## Drosophila melanogaster female reproductive tract after mating with iab-6cocu versus wild-type males

The iab-6cocu enhancer mutation removes Abdominal-B expression from the secondary cells of the male accessory gland. These are a small population of cells that carry unusually large dense-core secretory granules. Mutant males fail to trigger the long-term post-mating response in females, which includes reduced receptivity and sustained egg laying. Virgin females were mated to mutant or wild-type males, and their reproductive tracts, with the ovaries removed, were collected immediately after copulation.

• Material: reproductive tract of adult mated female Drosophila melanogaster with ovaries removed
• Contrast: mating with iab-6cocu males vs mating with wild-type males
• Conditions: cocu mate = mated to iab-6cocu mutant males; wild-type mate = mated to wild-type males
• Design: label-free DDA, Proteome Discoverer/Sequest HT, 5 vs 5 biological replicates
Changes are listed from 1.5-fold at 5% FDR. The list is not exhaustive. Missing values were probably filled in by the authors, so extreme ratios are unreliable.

Of 1662 proteins compared, 13 were higher and 58 lower in “cocu mate” than in “wild-type mate”.

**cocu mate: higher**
• Acp26Ab – Accessory gland protein 26Ab, isoform C	14-fold, 5/5 agree, q=6e-06
• Sfp65A – RT03039p	4.3-fold, 5/5 agree, q=0.005
• CG17575 – Uncharacterized protein, isoform B	3.3-fold, 5/5 agree, q=0.0003
• CG11423 – Complex I-51kD	2.9-fold, 5/5 agree, q=0.006
• CG3640 – SCP domain-containing protein	2.8-fold, 5/5 agree, q=0.02
• CG5265 – Carn_acyltransf domain-containing protein	2.4-fold, 5/5 agree, q=0.002
• mfas – Midline fasciclin, isoform C	2.4-fold, 5/5 agree, q=0.0002
• stv – Starvin, isoform F	2.3-fold, 5/5 agree, q=0.02
• CG18624 – Complex I-MNLL	2-fold, 5/5 agree, q=0.01
• CG32833 – Peptidase S1 domain-containing protein	2-fold, 5/5 agree, q=0.003
• CG6543 – Enoyl-CoA hydratase, short chain 1, isoform A	2-fold, 5/5 agree, q=0.007
• CG44198 – Uncharacterized protein	1.6-fold, 5/5 agree, q=0.04
• Sfp33A3 – GEO13384p1	1.5-fold, 5/5 agree, q=0.005

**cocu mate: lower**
• Spn75F – Male accessory gland protein	400-fold, 5/5 agree, q=8e-08
• CG11598 – Lipase	250-fold, 5/5 agree, q=8e-09
• Obp51a – Odorant binding protein c	150-fold, 5/5 agree, q=0.0002
• TwdlS – RT12701p1	120-fold, 5/5 agree, q=0.0004
• CG11600 – Lipase	33-fold, 5/5 agree, q=3e-05
• Sfp23F – Seminal fluid protein 23F	24-fold, 5/5 agree, q=2e-05
• Ccp84Ad – Ccp84Ad	23-fold, 5/5 agree, q=9e-05
• CG9168 – DUF229 domain containing protein	8.1-fold, 5/5 agree, q=0.0002
• CG18135 – Uncharacterized protein, isoform C	5.5-fold, 5/5 agree, q=0.003
• CG34002 – SCP domain-containing protein	5.1-fold, 5/5 agree, q=2e-05
• CG3788 – Uridine phosphorylase	5.1-fold, 5/5 agree, q=0.01
• CG31419 – Secreted protein	4.7-fold, 5/5 agree, q=9e-08
• Spn42Dd – Serine protease inhibitor 42Dd	3.9-fold, 5/5 agree, q=9e-05
• Sfp24Bc – Seminal fluid protein 24Bc	3.9-fold, 5/5 agree, q=0.0001
• Dmel\CG34115 – GEO11031p1	3.7-fold, 5/5 agree, q=0.004
• Prx2540-2 – Peroxiredoxin 2540-2	3.6-fold, 5/5 agree, q=0.0003
• Dmel\CG34033 – HDC05479	3.4-fold, 5/5 agree, q=1e-05
• CG31883 – Uncharacterized protein	3.3-fold, 5/5 agree, q=9e-05
• Sfp26Ac – MIP07141p	3.3-fold, 5/5 agree, q=2e-05
• lectin-46Cb – AT03573p	3.2-fold, 5/5 agree, q=0.0004
• lectin-46Ca – Lectin-46Ca	3.1-fold, 5/5 agree, q=5e-05
• CG1988 – Male-specific transcript 84B, isoform C	3-fold, 5/5 agree, q=0.001
• CG43111 – Seminal fluid protein	2.9-fold, 5/5 agree, q=0.006
• CG6690 – Sulfhydryl oxidase	2.9-fold, 5/5 agree, q=6e-05
• CG30486 – SCP domain-containing protein	2.7-fold, 5/5 agree, q=0.03
• CG31680 – Uncharacterized protein	2.7-fold, 5/5 agree, q=0.0002
• CG9966 – IP13478p	2.7-fold, 5/5 agree, q=0.007
• Sfp24Ba – GEO10356p1	2.5-fold, 5/5 agree, q=0.0003
• CG42467 – Seminal fluid protein	2.4-fold, 5/5 agree, q=0.002
• CG43101-RA – MIP29410p1	2.4-fold, 5/5 agree, q=0.02
• CG1701 – Uncharacterized protein, isoform B	2.4-fold, 5/5 agree, q=0.002
• CG42564 – SCP domain-containing protein	2.3-fold, 5/5 agree, q=0.0002
• CG31418 – Uncharacterized protein	2.3-fold, 5/5 agree, q=2e-05
• CG14061 – Aquarius	2.2-fold, 5/5 agree, q=0.0002
• Acp – GH10507p	2.2-fold, 5/5 agree, q=0.05
• CG9997 – Uncharacterized protein, isoform A	2.2-fold, 5/5 agree, q=0.002
• CG11608 – Lipase	2.2-fold, 5/5 agree, q=0.0007
• CG42789 – Uncharacterized protein, isoform D	2.2-fold, 5/5 agree, q=0.0004
• BP1077 – HDC03337	2.1-fold, 5/5 agree, q=0.004
• CG33523 – Uncharacterized protein, isoform F	2-fold, 5/5 agree, q=0.0002
• Sfp53D – GEO11767p1	2-fold, 5/5 agree, q=0.0002
• Sfp60F – Seminal fluid protein 60F	2-fold, 5/5 agree, q=0.001
• Sfp87B – GEO13347p1	1.9-fold, 5/5 agree, q=0.0001
• CG30488 – Antares, isoform A	1.9-fold, 5/5 agree, q=7e-05
• Dmel\CG31659 – IP07407p	1.9-fold, 5/5 agree, q=0.0001
• CG6262 – Trehalase	1.9-fold, 5/5 agree, q=0.04
• CG42818 – Uncharacterized protein	1.9-fold, 5/5 agree, q=0.04
• Dmel\CG15649 – IP05660p	1.8-fold, 5/5 agree, q=0.04
• Dmel\CG5162 – FI01450p	1.8-fold, 5/5 agree, q=0.04
• EbpII – Ejaculatory bulb-specific protein 2	1.7-fold, 5/5 agree, q=0.005
• Rpn2 – 26S proteasome non-ATPase regulatory subunit 1	1.6-fold, 5/5 agree, q=0.007
• Aats-ile – Isoleucyl-tRNA synthetase	1.6-fold, 5/5 agree, q=0.05
• Sfp51E – Seminal fluid protein 51E	1.6-fold, 5/5 agree, q=0.01
• CG44088 – Uncharacterized protein	1.6-fold, 5/5 agree, q=0.02
• Spn28B – Serpin 28B, isoform A	1.6-fold, 5/5 agree, q=0.03
• Dmel\CG34130 – trypsin	1.6-fold, 5/5 agree, q=0.009
• Dmel\CG12828 – MIP11594p	1.5-fold, 5/5 agree, q=0.05
• Spn3 – Serpin 38F, isoform A	1.5-fold, 5/5 agree, q=0.02

Most of the proteins that are lower after mating with mutant males are male-derived seminal fluid proteins, such as Spn75F, the lipases CG11598 and CG11600, Sfp23F, Sfp24Bc and Sfp24Ba. The list therefore mainly reflects what the males transferred rather than a response by the female.